== Proteome of human Kasumi-1 acute myeloid leukemia cells (Glu-C digest) (rows 1–428 of 3002) ==

Kasumi-1 is a human acute myeloid leukemia cell line. Whole cells from steady-state culture were digested with the endoproteinase Glu-C, which cuts after glutamate (and sometimes aspartate) and so yields peptides that complement a trypsin digest. Using a second protease widens sequence coverage, helping detection of variant and non-canonical peptides predicted from sequencing.

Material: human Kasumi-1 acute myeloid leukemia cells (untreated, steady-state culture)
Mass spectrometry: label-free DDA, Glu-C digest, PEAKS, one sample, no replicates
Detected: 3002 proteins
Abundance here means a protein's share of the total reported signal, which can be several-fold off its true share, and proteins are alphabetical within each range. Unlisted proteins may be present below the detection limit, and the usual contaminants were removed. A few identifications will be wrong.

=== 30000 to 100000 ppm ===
HSPD1 (60 kDa heat shock protein, mitochondrial).

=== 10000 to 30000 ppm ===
ATP5F1B (ATP synthase F(1) complex subunit beta, mitochondrial); EEF1A1 (Elongation factor 1-alpha 1); ENO1 (Alpha-enolase); HSP90AA1 (Heat shock protein HSP 90-alpha); HSP90AB1 (Heat shock protein HSP 90-beta); HSPA5 (Endoplasmic reticulum chaperone BiP); HSPA8 (Heat shock cognate 71 kDa protein); MSN (Moesin); NCL (Nucleolin); P4HB (Protein disulfide-isomerase); PGK1 (Phosphoglycerate kinase 1).
SOD1 (Superoxide dismutase [Cu-Zn]); STMN1 (Stathmin).

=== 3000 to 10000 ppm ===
ATP5PF (ATP synthase peripheral stalk subunit F6, mitochondrial); CALM2 (Calmodulin-2); CALR (Calreticulin); CCT2 (T-complex protein 1 subunit beta); CCT8 (T-complex protein 1 subunit theta); CFL1 (Cofilin-1); EEF2 (Elongation factor 2); FABP5 (Fatty acid-binding protein 5).
GSTP1 (Glutathione S-transferase P); HMGB1 (High mobility group protein B1); HNRNPA2B1 (Heterogeneous nuclear ribonucleoproteins A2/B1); HNRNPM (Heterogeneous nuclear ribonucleoprotein M); HSP90B1 (Endoplasmin); HSPA9 (Stress-70 protein, mitochondrial); HSPB1 (Heat shock protein beta-1); HSPE1 (10 kDa heat shock protein, mitochondrial).
KPNB1 (Importin subunit beta-1); LMNB1 (Lamin-B1); MTPN (Myotrophin); MYH9 (Myosin-9); PARK7 (Parkinson disease protein 7); PARP1 (Poly [ADP-ribose] polymerase 1); PDIA3 (Protein disulfide-isomerase A3); PEBP1 (Phosphatidylethanolamine-binding protein 1).
PPIA (Peptidyl-prolyl cis-trans isomerase A); PRKCSH (Glucosidase 2 subunit beta); PRKDC (DNA-dependent protein kinase catalytic subunit); PSME1 (Proteasome activator complex subunit 1); RAN (GTP-binding nuclear protein Ran); RPL12 (Large ribosomal subunit protein uL11); RPN1 (Dolichyl-diphosphooligosaccharide--protein glycosyltransferase subunit 1); RPS12 (Small ribosomal subunit protein eS12).
RPS28 (Small ribosomal subunit protein eS28); RPS3A (Small ribosomal subunit protein eS1); TLN1 (Talin-1); TPI1 (Triosephosphate isomerase); TXN (Thioredoxin); UBA1 (Ubiquitin-like modifier-activating enzyme 1); VCP (Transitional endoplasmic reticulum ATPase).

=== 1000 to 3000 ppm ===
AARS1 (Alanine--tRNA ligase, cytoplasmic); ACAT1 (Acetyl-CoA acetyltransferase, mitochondrial); ADH5 (Alcohol dehydrogenase class-3); AHCY (Adenosylhomocysteinase); AHSA1 (Activator of 90 kDa heat shock protein ATPase homolog 1); ANP32A (Acidic leucine-rich nuclear phosphoprotein 32 family member A); ANP32B (Acidic leucine-rich nuclear phosphoprotein 32 family member B); ANXA5 (Annexin A5); ARHGDIA (Rho GDP-dissociation inhibitor 1); ARHGDIB (Rho GDP-dissociation inhibitor 2); ATP5PD (ATP synthase peripheral stalk subunit d, mitochondrial); BCAP31 (B-cell receptor-associated protein 31); CAD (Multifunctional protein CAD).
CANX (Calnexin); CAPRIN1 (Caprin-1); CCAR2 (Cell cycle and apoptosis regulator protein 2); CCT4 (T-complex protein 1 subunit delta); CCT6A (T-complex protein 1 subunit zeta); CD44 (CD44 antigen); CLIC1 (Chloride intracellular channel protein 1); CLTC (Clathrin heavy chain 1); COMT (Catechol O-methyltransferase); COPB1 (Coatomer subunit beta); CORO1A (Coronin-1A); COTL1 (Coactosin-like protein); CYCS (Cytochrome c).
DDX21 (Nucleolar RNA helicase 2); DDX5 (Probable ATP-dependent RNA helicase DDX5); DHX9 (ATP-dependent RNA helicase A); DYNC1H1 (Cytoplasmic dynein 1 heavy chain 1); EEF1B2 (Elongation factor 1-beta); EEF1D (Elongation factor 1-delta); EIF1 (Eukaryotic translation initiation factor 1); EIF3G (Eukaryotic translation initiation factor 3 subunit G); ELAVL1 (ELAV-like protein 1); EPRS1 (Bifunctional glutamate/proline--tRNA ligase); ERP29 (Endoplasmic reticulum resident protein 29); EZR (Ezrin); FASN (Fatty acid synthase).
FEN1 (Flap endonuclease 1); FKBP4 (Peptidyl-prolyl cis-trans isomerase FKBP4); G3BP1 (Ras GTPase-activating protein-binding protein 1); GARS1 (Glycine--tRNA ligase); GATD3 (Glutamine amidotransferase-like class 1 domain-containing protein 3, mitochondrial); GBE1 (1,4-alpha-glucan-branching enzyme); GLO1 (Lactoylglutathione lyase); GLRX3 (Glutaredoxin-3); H4C1 (Histone H4); HINT1 (Adenosine 5'-monophosphoramidase HINT1); HMGN2 (Non-histone chromosomal protein HMG-17); HNRNPA3 (Heterogeneous nuclear ribonucleoprotein A3); HNRNPF (Heterogeneous nuclear ribonucleoprotein F).
HNRNPH1 (Heterogeneous nuclear ribonucleoprotein H); HNRNPL (Heterogeneous nuclear ribonucleoprotein L); HNRNPUL2 (Heterogeneous nuclear ribonucleoprotein U-like protein 2); HSPA1A (Heat shock 70 kDa protein 1A); HSPA4 (Heat shock 70 kDa protein 4); HYOU1 (Hypoxia up-regulated protein 1); ILF2 (Interleukin enhancer-binding factor 2); IMPDH2 (Inosine-5'-monophosphate dehydrogenase 2); IQGAP1 (Ras GTPase-activating-like protein IQGAP1); ITGA5 (Integrin alpha-5); KHDRBS1 (KH domain-containing, RNA-binding, signal transduction-associated protein 1); KHSRP (Far upstream element-binding protein 2); LDHB (L-lactate dehydrogenase B chain).
LETM1 (Mitochondrial proton/calcium exchanger protein); LMAN1 (Protein ERGIC-53); LONP1 (Lon protease homolog, mitochondrial); LRPPRC (Leucine-rich PPR motif-containing protein, mitochondrial); MAP4 (Microtubule-associated protein 4); MCM7 (DNA replication licensing factor MCM7); MDH2 (Malate dehydrogenase, mitochondrial); MIF (Macrophage migration inhibitory factor); MTHFD1 (C-1-tetrahydrofolate synthase, cytoplasmic); NACA (Nascent polypeptide-associated complex subunit alpha, muscle-specific form); NAP1L4 (Nucleosome assembly protein 1-like 4); NEDD8 (Ubiquitin-like protein NEDD8); NME1 (Nucleoside diphosphate kinase A).
PABPC1 (Polyadenylate-binding protein 1); PCNA (Proliferating cell nuclear antigen); PDCD6IP (Programmed cell death 6-interacting protein); PDIA4 (Protein disulfide-isomerase A4); PDIA6 (Protein disulfide-isomerase A6); PFDN2 (Prefoldin subunit 2); PFN1 (Profilin-1); PGD (6-phosphogluconate dehydrogenase, decarboxylating); PLIN3 (Perilipin-3); PPIB (Peptidyl-prolyl cis-trans isomerase B); PRDX1 (Peroxiredoxin-1); PRDX6 (Peroxiredoxin-6); PSAP (Prosaposin).
PSMA5 (Proteasome subunit alpha type-5); PSMC3 (26S proteasome regulatory subunit 6A); PTBP1 (Polypyrimidine tract-binding protein 1); PTGES3 (Prostaglandin E synthase 3); PTPRC (Receptor-type tyrosine-protein phosphatase C); RAB5C (Ras-related protein Rab-5C); RAC2 (Ras-related C3 botulinum toxin substrate 2); RNH1 (Ribonuclease inhibitor); RPL10A (Large ribosomal subunit protein uL1); RPL11 (Large ribosomal subunit protein uL5); RPL13 (Large ribosomal subunit protein eL13); RPL21 (Large ribosomal subunit protein eL21); RPL3 (Large ribosomal subunit protein uL3).
RPL32 (Large ribosomal subunit protein eL32); RPL35 (Large ribosomal subunit protein uL29); RPL36 (Large ribosomal subunit protein eL36); RPL4 (Large ribosomal subunit protein uL4); RPL7A (Large ribosomal subunit protein eL8); RPL9 (Large ribosomal subunit protein uL6); RPN2 (Dolichyl-diphosphooligosaccharide--protein glycosyltransferase subunit 2); RPS14 (Small ribosomal subunit protein uS11); RPS17 (Small ribosomal subunit protein eS17); RPS19 (Small ribosomal subunit protein eS19); RPS20 (Small ribosomal subunit protein uS10); RPS21 (Small ribosomal subunit protein eS21); RPS25 (Small ribosomal subunit protein eS25).
RPS27 (Small ribosomal subunit protein eS27); RPS3 (Small ribosomal subunit protein uS3); RPS5 (Small ribosomal subunit protein uS7); RPS7 (Small ribosomal subunit protein eS7); SARNP (SAP domain-containing ribonucleoprotein); SERPINB1 (Leukocyte elastase inhibitor); SF3B2 (Splicing factor 3B subunit 2); SNRPB (Small nuclear ribonucleoprotein-associated proteins B and B'); SNU13 (NHP2-like protein 1); SRSF3 (Serine/arginine-rich splicing factor 3); SSB (Lupus La protein); TAGLN2 (Transgelin-2); TALDO1 (Transaldolase).
TCP1 (T-complex protein 1 subunit alpha); THRAP3 (Thyroid hormone receptor-associated protein 3); TKT (Transketolase); TMA7 (Translation machinery-associated protein 7); TPR (Nucleoprotein TPR); TPT1 (Translationally-controlled tumor protein); TRIM28 (Transcription intermediary factor 1-beta); TUFM (Elongation factor Tu, mitochondrial); TXNDC5 (Thioredoxin domain-containing protein 5); VAMP8 (Vesicle-associated membrane protein 8); VCL (Vinculin); XRCC5 (X-ray repair cross-complementing protein 5); XRCC6 (X-ray repair cross-complementing protein 6).
YARS1 (Tyrosine--tRNA ligase, cytoplasmic); YBX1 (Y-box-binding protein 1); YWHAB (14-3-3 protein beta/alpha); YWHAQ (14-3-3 protein theta).

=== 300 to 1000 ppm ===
ACAT2 (Acetyl-CoA acetyltransferase, cytosolic); ACIN1 (Apoptotic chromatin condensation inducer in the nucleus); ACLY (ATP-citrate synthase); ACTR3 (Actin-related protein 3); AFG3L2 (Mitochondrial inner membrane m-AAA protease component AFG3L2); AIMP1 (Aminoacyl tRNA synthase complex-interacting multifunctional protein 1); AIP (AH receptor-interacting protein); ALDH18A1 (Delta-1-pyrroline-5-carboxylate synthase); ALDH1B1 (Aldehyde dehydrogenase X, mitochondrial); ALDOA (Fructose-bisphosphate aldolase A); ANXA2 (Annexin A2); AP2B1 (AP-2 complex subunit beta); APEX1 (DNA repair nuclease/redox regulator APEX1); APRT (Adenine phosphoribosyltransferase); ARL6IP5 (PRA1 family protein 3); ARPC1B (Actin-related protein 2/3 complex subunit 1B); ATP2A2 (Sarcoplasmic/endoplasmic reticulum calcium ATPase 2).
ATP5F1C (ATP synthase F(1) complex subunit gamma, mitochondrial); ATP5ME (ATP synthase F(0) complex subunit e, mitochondrial); ATP5PB (ATP synthase peripheral stalk subunit b, mitochondrial); ATP6V1B2 (V-type proton ATPase subunit B, brain isoform); ATXN10 (Ataxin-10); BASP1 (Brain acid soluble protein 1); BAZ1B (Tyrosine-protein kinase BAZ1B); BCL2L13 (Bcl-2-like protein 13); BSG (Basigin); C1QBP (Complement component 1 Q subcomponent-binding protein, mitochondrial); CAND1 (Cullin-associated NEDD8-dissociated protein 1); CAPZB (F-actin-capping protein subunit beta); CBFB (Core-binding factor subunit beta); CBX1 (Chromobox protein homolog 1); CCT3 (T-complex protein 1 subunit gamma); CCT7 (T-complex protein 1 subunit eta); CDC5L (Cell division cycle 5-like protein).
CHCHD3 (MICOS complex subunit MIC19); CHD4 (Chromodomain-helicase-DNA-binding protein 4); CHMP5 (Charged multivesicular body protein 5); CKAP5 (Cytoskeleton-associated protein 5); CKB (Creatine kinase B-type); CLIC4 (Chloride intracellular channel protein 4); CLNS1A (Methylosome subunit pICln); CNPY3 (Protein canopy homolog 3); COLGALT1 (Procollagen galactosyltransferase 1); COPA (Coatomer subunit alpha); COPB2 (Coatomer subunit beta'); COPG1 (Coatomer subunit gamma-1); COX17 (Cytochrome c oxidase copper chaperone); COX4I1 (Cytochrome c oxidase subunit 4 isoform 1, mitochondrial); CPSF6 (Cleavage and polyadenylation specificity factor subunit 6); CTSD (Cathepsin D); DARS1 (Aspartate--tRNA ligase, cytoplasmic).
DDB1 (DNA damage-binding protein 1); DKC1 (H/ACA ribonucleoprotein complex subunit DKC1); DNAJA2 (DnaJ homolog subfamily A member 2); DNAJC8 (DnaJ homolog subfamily C member 8); DPY30 (Protein dpy-30 homolog); DUT (Deoxyuridine 5'-triphosphate nucleotidohydrolase, mitochondrial); EDF1 (Endothelial differentiation-related factor 1); EEA1 (Early endosome antigen 1); EEF1A2 (Elongation factor 1-alpha 2); EEF1G (Elongation factor 1-gamma); EIF3A (Eukaryotic translation initiation factor 3 subunit A); EIF3I (Eukaryotic translation initiation factor 3 subunit I); EIF4A1 (Eukaryotic initiation factor 4A-I); EIF4B (Eukaryotic translation initiation factor 4B); EIF5B (Eukaryotic translation initiation factor 5B); EIF6 (Eukaryotic translation initiation factor 6); ERH (Enhancer of rudimentary homolog).
ETFA (Electron transfer flavoprotein subunit alpha, mitochondrial); ETFB (Electron transfer flavoprotein subunit beta); FAM136A (Protein FAM136A); FSCN1 (Fascin); FTSJ3 (pre-rRNA 2'-O-ribose RNA methyltransferase FTSJ3); GART (Trifunctional purine biosynthetic protein adenosine-3); GCN1 (Stalled ribosome sensor GCN1); GCSH (Glycine cleavage system H protein, mitochondrial); GDI2 (Rab GDP dissociation inhibitor beta); GLRX (Glutaredoxin-1); GLRX5 (Glutaredoxin-related protein 5, mitochondrial); GLUD1 (Glutamate dehydrogenase 1, mitochondrial); GMFG (Glia maturation factor gamma); GMPS (GMP synthase [glutamine-hydrolyzing]); GNL3 (Guanine nucleotide-binding protein-like 3); GOT2 (Aspartate aminotransferase, mitochondrial); GYPC (Glycophorin-C).
HADH (Hydroxyacyl-coenzyme A dehydrogenase, mitochondrial); HADHA (Trifunctional enzyme subunit alpha, mitochondrial); HCLS1 (Hematopoietic lineage cell-specific protein); HMGN5 (High mobility group nucleosome-binding domain-containing protein 5); HNRNPA0 (Heterogeneous nuclear ribonucleoprotein A0); HNRNPH3 (Heterogeneous nuclear ribonucleoprotein H3); HUWE1 (E3 ubiquitin-protein ligase HUWE1); IGF2BP2 (Insulin-like growth factor 2 mRNA-binding protein 2); IGF2BP3 (Insulin-like growth factor 2 mRNA-binding protein 3); IPO5 (Importin-5); KARS1 (Lysine--tRNA ligase); KIF5B (Kinesin-1 heavy chain); KIT (Mast/stem cell growth factor receptor Kit); KPNA2 (Importin subunit alpha-1); LAP3 (Cytosol aminopeptidase); LASP1 (LIM and SH3 domain protein 1); LRPAP1 (Alpha-2-macroglobulin receptor-associated protein).
LRRC59 (Leucine-rich repeat-containing protein 59); LSM8 (U6 snRNA-associated Sm-like protein LSm8); LYAR (Cell growth-regulating nucleolar protein); MAGOH (Protein mago nashi homolog); MANF (Mesencephalic astrocyte-derived neurotrophic factor); MARCKSL1 (MARCKS-related protein); MARS1 (Methionine--tRNA ligase, cytoplasmic); MCFD2 (Multiple coagulation factor deficiency protein 2); MCM2 (DNA replication licensing factor MCM2); MCM4 (DNA replication licensing factor MCM4); MCM6 (DNA replication licensing factor MCM6); MDH1 (Malate dehydrogenase, cytoplasmic); MRPL12 (Large ribosomal subunit protein bL12m); MSH2 (DNA mismatch repair protein Msh2); MT-CO2 (Cytochrome c oxidase subunit 2); MTDH (Protein LYRIC); NARS1 (Asparagine--tRNA ligase, cytoplasmic).
NHERF1 (Na(+)/H(+) exchange regulatory cofactor NHE-RF1); NHP2 (H/ACA ribonucleoprotein complex subunit 2); NIPSNAP1 (Protein NipSnap homolog 1); NNT (NAD(P) transhydrogenase, mitochondrial); NOP58 (Nucleolar protein 58); NSF (Vesicle-fusing ATPase); NUDC (Nuclear migration protein nudC); NUDT5 (ADP-sugar pyrophosphatase); NUP210 (Nuclear pore membrane glycoprotein 210); OTUB1 (Ubiquitin thioesterase OTUB1); OXCT1 (Succinyl-CoA:3-ketoacid coenzyme A transferase 1, mitochondrial); PA2G4 (Proliferation-associated protein 2G4); PAICS (Bifunctional phosphoribosylaminoimidazole carboxylase/phosphoribosylaminoimidazole succinocarboxamide synthetase); PCBP1 (Poly(rC)-binding protein 1); PDCD5 (Programmed cell death protein 5); PDHA1 (Pyruvate dehydrogenase E1 component subunit alpha, somatic form, mitochondrial); PGLS (6-phosphogluconolactonase).
PHB1 (Prohibitin 1); PKM (Pyruvate kinase PKM); PNN (Pinin); POLE3 (DNA polymerase epsilon subunit 3); PPA1 (Inorganic pyrophosphatase); PPID (Peptidyl-prolyl cis-trans isomerase D); PPM1G (Protein phosphatase 1G); PPP2R1A (Serine/threonine-protein phosphatase 2A 65 kDa regulatory subunit A alpha isoform); PRDX3 (Thioredoxin-dependent peroxide reductase, mitochondrial); PRDX5 (Peroxiredoxin-5, mitochondrial); PRPF19 (Pre-mRNA-processing factor 19); PRPF8 (Pre-mRNA-processing-splicing factor 8); PSMA2 (Proteasome subunit alpha type-2); PSMC1 (26S proteasome regulatory subunit 4); PSMC5 (26S proteasome regulatory subunit 8); PSMC6 (26S proteasome regulatory subunit 10B); PSMD11 (26S proteasome non-ATPase regulatory subunit 11).
PSMD3 (26S proteasome non-ATPase regulatory subunit 3); PSMD9 (26S proteasome non-ATPase regulatory subunit 9); PTMA (Prothymosin alpha); RAB14 (Ras-related protein Rab-14); RAB1A (Ras-related protein Rab-1A); RAB7A (Ras-related protein Rab-7a); RAC1 (Ras-related C3 botulinum toxin substrate 1); RCC1 (Regulator of chromosome condensation); RCC2 (Protein RCC2); RPL13A (Large ribosomal subunit protein uL13); RPL19 (Large ribosomal subunit protein eL19); RPL23 (Large ribosomal subunit protein uL14); RPL38 (Large ribosomal subunit protein eL38); RPL7 (Large ribosomal subunit protein uL30); RPS10 (Small ribosomal subunit protein eS10); RPS15 (Small ribosomal subunit protein uS19); RPS2 (Small ribosomal subunit protein uS5).
RPSA (Small ribosomal subunit protein uS2); RUVBL2 (RuvB-like 2); S100A4 (Protein S100-A4); SAMSN1 (SAM domain-containing protein SAMSN-1); SAR1A (Small COPII coat GTPase SAR1A); SART1 (U4/U6.U5 tri-snRNP-associated protein 1); SART3 (Spliceosome associated factor 3, U4/U6 recycling protein); SERPINH1 (Serpin H1); SF3A1 (Splicing factor 3A subunit 1); SF3A2 (Splicing factor 3A subunit 2); SF3A3 (Splicing factor 3A subunit 3); SF3B1 (Splicing factor 3B subunit 1); SFPQ (Splicing factor, proline- and glutamine-rich); SH3BGRL (Adapter SH3BGRL); SKP1 (S-phase kinase-associated protein 1); SLIRP (SRA stem-loop-interacting RNA-binding protein, mitochondrial); SMC2 (Structural maintenance of chromosomes protein 2).
SMC3 (Structural maintenance of chromosomes protein 3); SMNDC1 (Survival of motor neuron-related-splicing factor 30); SMS (Spermine synthase); SND1 (Staphylococcal nuclease domain-containing protein 1); SNRNP200 (U5 small nuclear ribonucleoprotein 200 kDa helicase); SNRNP70 (U1 small nuclear ribonucleoprotein 70 kDa); SNRPA1 (U2 small nuclear ribonucleoprotein A'); SNX3 (Sorting nexin-3); SRI (Sorcin); SRP68 (Signal recognition particle subunit SRP68); SRSF9 (Serine/arginine-rich splicing factor 9); SSNA1 (Microtubule nucleation factor SSNA1); SSRP1 (FACT complex subunit SSRP1); STOM (Stomatin); STOML2 (Stomatin-like protein 2, mitochondrial); SUB1 (Activated RNA polymerase II transcriptional coactivator p15); SUCLG1 (Succinate--CoA ligase [ADP/GDP-forming] subunit alpha, mitochondrial).
SUPT16H (FACT complex subunit SPT16); TARS1 (Threonine--tRNA ligase 1, cytoplasmic); TFAM (Transcription factor A, mitochondrial); TFRC (Transferrin receptor protein 1); TIMM10 (Mitochondrial import inner membrane translocase subunit Tim10); TMPO (Lamina-associated polypeptide 2, isoform alpha); TMSB10 (Thymosin beta-10); TOMM70 (Mitochondrial import receptor subunit TOM70); TOP1 (DNA topoisomerase 1); TPM4 (Tropomyosin alpha-4 chain); TXLNA (Alpha-taxilin); TXNL1 (Thioredoxin-like protein 1); U2AF1 (Splicing factor U2AF 35 kDa subunit); U2AF2 (Splicing factor U2AF 65 kDa subunit); U2SURP (U2 snRNP-associated SURP motif-containing protein); UGP2 (UTP--glucose-1-phosphate uridylyltransferase); UQCRC1 (Cytochrome b-c1 complex subunit 1, mitochondrial).
UQCRC2 (Cytochrome b-c1 complex subunit 2, mitochondrial); UQCRH (Cytochrome b-c1 complex subunit 6, mitochondrial); VARS1 (Valine--tRNA ligase); VDAC1 (Non-selective voltage-gated ion channel VDAC1); YWHAE (14-3-3 protein epsilon); YWHAG (14-3-3 protein gamma); ZFR (Zinc finger RNA-binding protein).

HSPD1, alpha-enolase and PGK1 lead this list, and histones are far less prominent than usual, which reflects which peptides Glu-C produces and detects rather than cellular amounts. Rankings from this digest are best compared with other Glu-C digests.